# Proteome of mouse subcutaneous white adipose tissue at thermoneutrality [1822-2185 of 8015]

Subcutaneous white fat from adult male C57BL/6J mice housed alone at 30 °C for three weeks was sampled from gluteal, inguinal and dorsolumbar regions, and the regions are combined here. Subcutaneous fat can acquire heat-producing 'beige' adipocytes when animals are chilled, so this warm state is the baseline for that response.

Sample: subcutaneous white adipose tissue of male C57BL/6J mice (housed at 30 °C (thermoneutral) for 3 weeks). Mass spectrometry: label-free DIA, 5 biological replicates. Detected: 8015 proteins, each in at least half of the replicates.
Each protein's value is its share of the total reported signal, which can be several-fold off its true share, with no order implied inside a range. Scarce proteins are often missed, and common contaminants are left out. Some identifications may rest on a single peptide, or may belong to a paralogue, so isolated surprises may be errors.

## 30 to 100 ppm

| gene | name |
| --- | --- |
| Actr1b | Beta-centractin |
| Actr3b/Actr3 | Actin-related protein 3B |
| Adi1 | Acireductone dioxygenase |
| Adprh | ADP-ribosylhydrolase ARH1 |
| Aifm2 | Ferroptosis suppressor protein 1 |
| Akr1c6/Akr1c18 | Estradiol 17 beta-dehydrogenase 5 |
| Akt2 | RAC-beta serine/threonine-protein kinase |
| Aldh1a3 | Retinaldehyde dehydrogenase 3 |
| Aldh3a2 | Aldehyde dehydrogenase family 3 member A2 |
| Aldh5a1 | Succinate-semialdehyde dehydrogenase, mitochondrial |
| Ap1g1 | AP-1 complex subunit gamma-1 |
| Ap1m1 | AP-1 complex subunit mu-1 |
| Apobec2 | C->U-editing enzyme APOBEC-2 |
| Arap1 | Arf-GAP with Rho-GAP domain, ANK repeat and PH domain-containing protein 1 |
| Arf5 | ADP-ribosylation factor 5 |
| Arhgap17 | Rho GTPase-activating protein 17 |
| Arhgef6/Arhgef7 | Rho guanine nucleotide exchange factor 6 |
| Arl1 | ADP-ribosylation factor-like protein 1 |
| Arpin | Arpin |
| Aspa | Aspartoacylase |
| Atad3a | ATPase family AAA domain-containing protein 3A |
| Atg3 | Ubiquitin-like-conjugating enzyme ATG3 |
| Atg7 | Ubiquitin-like modifier-activating enzyme ATG7 |
| Atl2 | Atlastin-2 |
| Atp11c | Phospholipid-transporting ATPase 11C |
| Atp6v0d1 | V-type proton ATPase subunit d 1 |
| Atp6v1c1 | V-type proton ATPase subunit C 1 |
| Atp6v1h | V-type proton ATPase subunit H |
| Atxn10 | Ataxin-10 |
| Bag3 | BAG family molecular chaperone regulator 3 |
| Baz2a | Bromodomain adjacent to zinc finger domain protein 2A |
| Bhmt | Betaine--homocysteine S-methyltransferase 1 |
| Cab39l | Calcium-binding protein 39-like |
| Cad | Multifunctional protein CAD |
| Cbr3 | Carbonyl reductase [NADPH] 3 |
| Ccdc22 | Coiled-coil domain-containing protein 22 |
| Cd14 | Monocyte differentiation antigen CD14 |
| Cd2ap | CD2-associated protein |
| Cd44 | CD44 antigen |
| Cd55 | Complement decay-accelerating factor, GPI-anchored |
| Cd5l | CD5 antigen-like |
| Cdh5 | Cadherin-5 |
| Cdv3 | Protein CDV3 |
| Cers2 | Ceramide synthase 2 |
| Cfp | Properdin |
| Chmp3 | Charged multivesicular body protein 3 |
| Cirbp | Cold-inducible RNA-binding protein |
| Cisd3 | CDGSH iron-sulfur domain-containing protein 3, mitochondrial |
| Clip2 | CAP-Gly domain-containing linker protein 2 |
| Cops2 | COP9 signalosome complex subunit 2 |
| Cops3 | COP9 signalosome complex subunit 3 |
| Cops5 | COP9 signalosome complex subunit 5 |
| Cops6 | COP9 signalosome complex subunit 6 |
| Cops7a | COP9 signalosome complex subunit 7a |
| Cops8 | COP9 signalosome complex subunit 8 |
| Coq7 | NADPH-dependent 3-demethoxyubiquinone 3-hydroxylase, mitochondrial |
| Coro7 | Coronin-7 |
| Crkl | Crk-like protein |
| Crocc | Rootletin |
| Cryab | Alpha-crystallin B chain |
| Csf1r | Macrophage colony-stimulating factor 1 receptor |
| Cyp20a1 | Cytochrome P450 20A1 |
| Dbn1 | Drebrin |
| Dbnl | Drebrin-like protein |
| Dbp | D site-binding protein |
| Dcps | m7GpppX diphosphatase |
| Dgat1 | Diacylglycerol O-acyltransferase 1 |
| Dguok | Deoxyguanosine kinase, mitochondrial |
| Dnaja3 | DnaJ homolog subfamily A member 3, mitochondrial |
| Dnajc3 | DnaJ homolog subfamily C member 3 |
| Dnajc8 | DnaJ homolog subfamily C member 8 |
| Dpp3 | Dipeptidyl peptidase 3 |
| Dpyd | Dihydropyrimidine dehydrogenase [NADP(+)] |
| Dr1 | Protein Dr1 |
| Dync1li2 | Cytoplasmic dynein 1 light intermediate chain 2 |
| Ear1 | Eosinophil cationic protein 1 |
| Echdc2 | Enoyl-CoA hydratase domain-containing protein 2, mitochondrial |
| Edf1 | Endothelial differentiation-related factor 1 |
| Efhd1/Efhd2 | EF-hand domain-containing protein D1 |
| Eif2s2 | Eukaryotic translation initiation factor 2 subunit 2 |
| Eif3d | Eukaryotic translation initiation factor 3 subunit D |
| Eif3e | Eukaryotic translation initiation factor 3 subunit E |
| Eif3g | Eukaryotic translation initiation factor 3 subunit G |
| Eif4g1 | Eukaryotic translation initiation factor 4 gamma 1 |
| Eif5b | Eukaryotic translation initiation factor 5B |
| Eln | Elastin |
| Emc1 | ER membrane protein complex subunit 1 |
| Emc2 | ER membrane protein complex subunit 2 |
| Emilin2 | EMILIN-2 |
| Eml2 | Echinoderm microtubule-associated protein-like 2 |
| Erh | Enhancer of rudimentary homolog |
| Erlec1 | Endoplasmic reticulum lectin 1 |
| Ethe1 | Persulfide dioxygenase ETHE1, mitochondrial |
| Ewsr1 | RNA-binding protein EWS |
| Exoc2 | Exocyst complex component 2 |
| F10 | Coagulation factor X |
| Faf2 | FAS-associated factor 2 |
| Fam162a | Protein FAM162A |
| Farsb | Phenylalanine--tRNA ligase beta subunit |
| Fcer1g | High affinity immunoglobulin epsilon receptor subunit gamma |
| Fdx1 | Adrenodoxin, mitochondrial |
| Fkbp4 | Peptidyl-prolyl cis-trans isomerase FKBP4 |
| Fkbp9 | Peptidyl-prolyl cis-trans isomerase FKBP9 |
| Fmo5 | Flavin-containing monooxygenase 5 |
| Gaa | Lysosomal alpha-glucosidase |
| Gale | UDP-glucose 4-epimerase |
| Galk2 | N-acetylgalactosamine kinase |
| Gbp7 | Guanylate-binding protein 7 |
| Gcsh | Glycine cleavage system H protein, mitochondrial |
| Gfus | GDP-L-fucose synthase |
| Glb1 | Beta-galactosidase |
| Gls | Glutaminase kidney isoform, mitochondrial |
| Gltp | Glycolipid transfer protein |
| Gmpr2/Gmpr | GMP reductase 2 |
| Gmps | GMP synthase [glutamine-hydrolyzing] |
| Gphn | Gephyrin |
| Gps1 | COP9 signalosome complex subunit 1 |
| Gsk3a/Gsk3b | Glycogen synthase kinase-3 alpha |
| Gsr | Glutathione reductase, mitochondrial |
| Gstt3 | Glutathione S-transferase theta-3 |
| Gusb | Beta-glucuronidase |
| Gvin1 | Interferon-induced very large GTPase 1 |
| Gypc | Glycophorin-C |
| Gys1 | Glycogen [starch] synthase, muscle |
| H1-1 | Histone H1.1 |
| H2-DMa | Class II histocompatibility antigen, M alpha chain |
| Hbb-bh1 | Hemoglobin subunit beta-H1 |
| Hebp1 | Heme-binding protein 1 |
| Hgs | Hepatocyte growth factor-regulated tyrosine kinase substrate |
| Hmgb3 | High mobility group protein B3 |
| Hras | GTPase HRas |
| Hsd17b11 | Estradiol 17-beta-dehydrogenase 11 |
| Htra2 | Serine protease HTRA2, mitochondrial |
| Hydin | Hydrocephalus-inducing protein |
| Ifi35 | Interferon-induced 35 kDa protein homolog |
| Ighv1-84 | Immunoglobulin heavy variable 1-84 |
| Igkv6-17 | Immunoglobulin kappa chain variable 6-17 |
| Iigp1 | Interferon-inducible GTPase 1 |
| Inpp1 | Inositol polyphosphate 1-phosphatase |
| Isyna1 | Inositol-3-phosphate synthase 1 |
| Itgam | Integrin alpha-M |
| Jund | Transcription factor JunD |
| Kgd4 | Alpha-ketoglutarate dehydrogenase component 4 |
| Kif5a/Kif5b | Kinesin heavy chain isoform 5A |
| Kif5b | Kinesin-1 heavy chain |
| Klc1 | Kinesin light chain 1 |
| Klhl41 | Kelch-like protein 41 |
| Krt19/Krt15/Krt14/… | Keratin, type I cytoskeletal 19 |
| Lamtor3 | Ragulator complex protein LAMTOR3 |
| Ldah | Lipid droplet-associated hydrolase |
| Lgals12 | Galectin-12 |
| Lgals9 | Galectin-9 |
| Lgmn | Legumain |
| Lin7c/Lin7a | Protein lin-7 homolog C |
| Lrpprc | Leucine-rich PPR motif-containing protein, mitochondrial |
| Lrrc57 | Leucine-rich repeat-containing protein 57 |
| Lsm6 | U6 snRNA-associated Sm-like protein LSm6 |
| Lsm8 | U6 snRNA-associated Sm-like protein LSm8 |
| Lypla2 | Acyl-protein thioesterase 2 |
| Lyve1 | Lymphatic vessel endothelial hyaluronic acid receptor 1 |
| Lzic | Protein LZIC |
| Magoh/Magohb | Protein mago nashi homolog |
| Man2b1 | Lysosomal alpha-mannosidase |
| Map1s | Microtubule-associated protein 1S |
| Mapk14 | Mitogen-activated protein kinase 14 |
| Mcts1 | Malignant T-cell-amplified sequence 1 |
| Mdm1 | Nuclear protein MDM1 |
| Mdp1 | Magnesium-dependent phosphatase 1 |
| Mettl26 | Methyltransferase-like 26 |
| Mfap4 | Microfibril-associated glycoprotein 4 |
| Mfn2 | Mitofusin-2 |
| Mical1 | [F-actin]-monooxygenase MICAL1 |
| Micos13 | MICOS complex subunit MIC13 |
| Mmgt1 | ER membrane protein complex subunit 5 |
| Mpst | 3-mercaptopyruvate sulfurtransferase |
| Mrpl12 | Large ribosomal subunit protein bL12m |
| Mtx1 | Metaxin-1 |
| Mtx2 | Metaxin-2 |
| Myg1 | MYG1 exonuclease |
| Myo9b | Unconventional myosin-IXb |
| Myof | Myoferlin |
| Naa15 | N-alpha-acetyltransferase 15, NatA auxiliary subunit |
| Ncln | BOS complex subunit NCLN |
| Ncstn | Nicastrin |
| Ndrg3 | Protein NDRG3 |
| Ndufa11 | NADH dehydrogenase [ubiquinone] 1 alpha subcomplex subunit 11 |
| Ndufab1 | Acyl carrier protein, mitochondrial |
| Nherf2 | Na(+)/H(+) exchange regulatory cofactor NHE-RF2 |
| Nmi | N-myc-interactor |
| Nmt1 | Glycylpeptide N-tetradecanoyltransferase 1 |
| Nomo1 | BOS complex subunit NOMO1 |
| Nop56 | Nucleolar protein 56 |
| Npr3 | Atrial natriuretic peptide receptor 3 |
| Nt5dc1 | 5'-nucleotidase domain-containing protein 1 |
| Nudt21 | Cleavage and polyadenylation specificity factor subunit 5 |
| Nudt6 | Nucleoside diphosphate-linked moiety X motif 6 |
| Nup98 | Nuclear pore complex protein Nup98-Nup96 |
| Obscn | Obscurin |
| Ociad1 | OCIA domain-containing protein 1 |
| Ostc | Oligosaccharyltransferase complex subunit OSTC |
| Otud4 | OTU domain-containing protein 4 |
| Pabpn1 | Polyadenylate-binding protein 2 |
| Pak1/Pak2 | Serine/threonine-protein kinase PAK 1 |
| Pakap | PALM2-AKAP2 fusion protein |
| Paqr9 | Membrane progesterone receptor epsilon |
| Pcmt1 | Protein-L-isoaspartate(D-aspartate) O-methyltransferase |
| Pcna | Proliferating cell nuclear antigen |
| Pcnp | PEST proteolytic signal-containing nuclear protein |
| Pcolce | Procollagen C-endopeptidase enhancer 1 |
| Pdcd10 | Programmed cell death protein 10 |
| Pde3b | cGMP-inhibited 3',5'-cyclic phosphodiesterase 3B |
| Pdlim3 | PDZ and LIM domain protein 3 |
| Pea15 | Astrocytic phosphoprotein PEA-15 |
| Pecam1 | Platelet endothelial cell adhesion molecule |
| Pfdn1 | Prefoldin subunit 1 |
| Pfdn2 | Prefoldin subunit 2 |
| Pfdn6 | Prefoldin subunit 6 |
| Pglyrp2 | N-acetylmuramoyl-L-alanine amidase |
| Pi16 | Peptidase inhibitor 16 |
| Picalm | Phosphatidylinositol-binding clathrin assembly protein |
| Pitrm1 | Presequence protease, mitochondrial |
| Pkhd1l1 | Fibrocystin-L |
| Plbd1 | Phospholipase B-like 1 |
| Plbd2 | Putative phospholipase B-like 2 |
| Plcd1 | 1-phosphatidylinositol 4,5-bisphosphate phosphodiesterase delta-1 |
| Pld4 | 5'-3' exonuclease PLD4 |
| Pllp | Plasmolipin |
| Plod3 | Multifunctional procollagen lysine hydroxylase and glycosyltransferase LH3 |
| Ppa2 | Inorganic pyrophosphatase 2, mitochondrial |
| Ppic | Peptidyl-prolyl cis-trans isomerase C |
| Ppm1g | Protein phosphatase 1G |
| Ppp2r1b | Serine/threonine-protein phosphatase 2A 65 kDa regulatory subunit A beta isoform |
| Ppp2r5e/Ppp2r5a | Serine/threonine-protein phosphatase 2A 56 kDa regulatory subunit epsilon isoform |
| Ppp3ca | Protein phosphatase 3 catalytic subunit alpha |
| Ppp6r1 | Serine/threonine-protein phosphatase 6 regulatory subunit 1 |
| Prpf40a | Pre-mRNA-processing factor 40 homolog A |
| Prrc2a | Protein PRRC2A |
| Psip1 | PC4 and SFRS1-interacting protein |
| Psmb5 | Proteasome subunit beta type-5 |
| Psmd12 | 26S proteasome non-ATPase regulatory subunit 12 |
| Psmd5 | 26S proteasome non-ATPase regulatory subunit 5 |
| Psph | Phosphoserine phosphatase |
| Ptbp3 | Polypyrimidine tract-binding protein 3 |
| Ptrh2 | Peptidyl-tRNA hydrolase 2, mitochondrial |
| Pxn | Paxillin |
| Q8VE95 | UPF0598 protein C8orf82 homolog |
| Q8WUR0 | Protein C19orf12 homolog |
| Qars1 | Glutamine--tRNA ligase |
| Rala/Ralb | Ras-related protein Ral-A |
| Ranbp3 | Ran-binding protein 3 |
| Ranbp6/Ipo5 | Ran-binding protein 6 |
| Rangap1 | Ran GTPase-activating protein 1 |
| Rars1 | Arginine--tRNA ligase, cytoplasmic |
| Rasal3 | RAS protein activator like-3 |
| Rassf8 | Ras association domain-containing protein 8 |
| Rbbp9 | Serine hydrolase RBBP9 |
| Rbm14 | RNA-binding protein 14 |
| Rbm8a | RNA-binding protein 8A |
| Rbms1 | RNA-binding motif, single-stranded-interacting protein 1 |
| Rcc1 | Regulator of chromosome condensation |
| Rcn1 | Reticulocalbin-1 |
| Retsat | All-trans-retinol 13,14-reductase |
| Rexo2 | Oligoribonuclease, mitochondrial |
| Rft1 | Man(5)GlcNAc(2)-PP-dolichol translocation protein RFT1 |
| Rgn | Regucalcin |
| Ripor2 | Rho family-interacting cell polarization regulator 2 |
| Rmdn3 | Regulator of microtubule dynamics protein 3 |
| Rpl24 | Large ribosomal subunit protein eL24 |
| Rps15 | Small ribosomal subunit protein uS19 |
| Rps27l | Small ribosomal subunit protein eS27-like |
| Rps6ka3 | Ribosomal protein S6 kinase alpha-3 |
| Rsph4a | Radial spoke head protein 4 homolog A |
| Rtn2 | Reticulon-2 |
| Ruvbl2 | RuvB-like 2 |
| S100a16 | Protein S100-A16 |
| Saa4 | Serum amyloid A-4 protein |
| Sbds | Ribosome maturation protein SBDS |
| Scamp3 | Secretory carrier-associated membrane protein 3 |
| Sccpdh | Saccharopine dehydrogenase-like oxidoreductase |
| Scfd1 | Sec1 family domain-containing protein 1 |
| Sdhd | Succinate dehydrogenase [ubiquinone] cytochrome b small subunit, mitochondrial |
| Sdr39u1 | Epimerase family protein SDR39U1 |
| Sec16a | Protein transport protein Sec16A |
| Sec23ip | SEC23-interacting protein |
| Serpina10 | Protein Z-dependent protease inhibitor |
| Serpinb8 | Serpin B8 |
| Sf1 | Splicing factor 1 |
| Sf3b1 | Splicing factor 3B subunit 1 |
| Sh3kbp1 | SH3 domain-containing kinase-binding protein 1 |
| Shmt2 | Serine hydroxymethyltransferase, mitochondrial |
| Sigmar1 | Sigma non-opioid intracellular receptor 1 |
| Sirpa | Tyrosine-protein phosphatase non-receptor type substrate 1 |
| Slc22a3 | Solute carrier family 22 member 3 |
| Slc25a24 | Mitochondrial adenyl nucleotide antiporter SLC25A24 |
| Slc39a7 | Zinc transporter SLC39A7 |
| Slc43a2 | Large neutral amino acids transporter small subunit 4 |
| Slc44a2 | Choline transporter-like protein 2 |
| Slit3 | Slit homolog 3 protein |
| Smap2 | Stromal membrane-associated protein 2 |
| Smurf1 | E3 ubiquitin-protein ligase SMURF1 |
| Snap91/Picalm | Clathrin coat assembly protein AP180 |
| Snrpa1 | U2 small nuclear ribonucleoprotein A' |
| Snta1/Sntb2/Sntb1 | Alpha-1-syntrophin |
| Sp100 | Nuclear autoantigen Sp-100 |
| Spcs1 | Signal peptidase complex subunit 1 |
| Spcs2 | Signal peptidase complex subunit 2 |
| Spcs3 | Signal peptidase complex subunit 3 |
| Srpx | Sushi-repeat-containing protein SRPX |
| Srrt | Serrate RNA effector molecule homolog |
| Ssb | Lupus La protein homolog |
| Ssbp1 | Single-stranded DNA-binding protein, mitochondrial |
| Ssrp1 | FACT complex subunit SSRP1 |
| Stab1 | Stabilin-1 |
| Stim1 | Stromal interaction molecule 1 |
| Stk24 | Serine/threonine-protein kinase 24 |
| Stk26/Stk24/Stk25 | Serine/threonine-protein kinase 26 |
| Stmn1/Stmn2 | Stathmin |
| Strap | Serine-threonine kinase receptor-associated protein |
| Stx4 | Syntaxin-4 |
| Stx8 | Syntaxin-8 |
| Stxbp3 | Syntaxin-binding protein 3 |
| Sugt1 | Protein SGT1 homolog |
| Sun1 | SUN domain-containing protein 1 |
| Swap70 | Switch-associated protein 70 |
| Synj2bp | Synaptojanin-2-binding protein |
| Tap1 | Antigen peptide transporter 1 |
| Tars1 | Threonine--tRNA ligase 1, cytoplasmic |
| Tbcb | Tubulin-folding cofactor B |
| Tcof1 | Treacle protein |
| Thop1 | Thimet oligopeptidase |
| Thumpd1 | THUMP domain-containing protein 1 |
| Tjp1 | Tight junction protein 1 |
| Tm9sf2 | Transmembrane 9 superfamily member 2 |
| Tmed2 | Transmembrane emp24 domain-containing protein 2 |
| Tmem120a | Transmembrane protein 120A |
| Tmem182 | Transmembrane protein 182 |
| Tmx2 | Thioredoxin-related transmembrane protein 2 |
| Tnks1bp1 | 182 kDa tankyrase-1-binding protein |
| Tnpo1 | Transportin-1 |
| Tollip | Toll-interacting protein |
| Tom1 | Target of Myb1 membrane trafficking protein |
| Tomm70 | Mitochondrial import receptor subunit TOM70 |
| Tpp2 | Tripeptidyl-peptidase 2 |
| Trim23 | E3 ubiquitin-protein ligase TRIM23 |
| Ttc38 | Tetratricopeptide repeat protein 38 |
| Tubb4a | Tubulin beta-4A chain |
| Txn2 | Thioredoxin, mitochondrial |
| Uap1 | UDP-N-acetylhexosamine pyrophosphorylase |
| Ube2z | Ubiquitin-conjugating enzyme E2 Z |
| Ufd1 | Ubiquitin recognition factor in ER-associated degradation protein 1 |
| Upf1 | Regulator of nonsense transcripts 1 |
| Uqcr11 | Cytochrome b-c1 complex subunit 10 |
| Vars1 | Valine--tRNA ligase |
| Vkorc1 | Vitamin K epoxide reductase complex subunit 1 |
| Vnn1 | Pantetheinase |
| Vps26b | Vacuolar protein sorting-associated protein 26B |
| Vps36 | Vacuolar protein-sorting-associated protein 36 |
| Vps45 | Vacuolar protein sorting-associated protein 45 |
| Vta1 | Vacuolar protein sorting-associated protein VTA1 homolog |
| Wbp2 | WW domain-binding protein 2 |
| Wnk1 | Serine/threonine-protein kinase WNK1 |
| Xpo4 | Exportin-4 |
| Yars1 | Tyrosine--tRNA ligase, cytoplasmic |
| Zmpste24 | CAAX prenyl protease 1 homolog |